**Chemotaxis protein CheA (PA0178) in Pseudomonas aeruginosa**

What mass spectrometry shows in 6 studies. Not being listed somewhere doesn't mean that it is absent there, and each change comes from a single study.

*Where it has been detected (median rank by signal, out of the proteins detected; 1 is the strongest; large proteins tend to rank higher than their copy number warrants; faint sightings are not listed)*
cultured cells — no. 1700 of 3500 (6 studies, 530 to 2000)
cultured cells (Pseudomonas aeruginosa with Pseudomonas phage phiKZ) — no. 1800 of 3300 (1 study)

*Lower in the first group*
Pseudomonas aeruginosa cultured in LB medium to early stationary phase | oxaborole-resistant mutant 5 vs wild type | 1.6-fold (n=4)
Pseudomonas aeruginosa cultured in LB medium to early stationary phase | oxaborole-resistant mutant 7 vs wild type | 1.6-fold (n=4)
Pseudomonas aeruginosa cultured in LB medium to early stationary phase | oxaborole-resistant mutant 10 vs wild type | 2.2-fold (n=4)
Pseudomonas aeruginosa cultured in LB medium to early stationary phase | oxaborole-resistant mutant 11 vs wild type | 2.9-fold (n=4)